Title: GLRX5 – Glutaredoxin 5 in Gallus gallus

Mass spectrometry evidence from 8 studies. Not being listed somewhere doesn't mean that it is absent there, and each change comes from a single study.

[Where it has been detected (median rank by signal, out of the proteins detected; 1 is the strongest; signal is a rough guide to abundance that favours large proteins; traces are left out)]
liver | rank 590 of 3300 (2 studies, 300 to 880)
skeletal muscle | rank 390 of 1000 (1 study)
DT40 cells | rank 1300 of 6100 (1 study)
midbrain | rank 1300 of 5800 (1 study)
brain | rank 2200 of 6300 (1 study)
chondrogenic micromass culture | rank 2900 of 5900 (1 study)
bursa of Fabricius (Gallus gallus with Reticuloendotheliosis virus) | rank 3100 of 5600 (1 study)

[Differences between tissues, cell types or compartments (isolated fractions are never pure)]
migrasomes (trypsin) vs cell body — Gallus gallus embryo cells — 2.2-fold higher (n=2)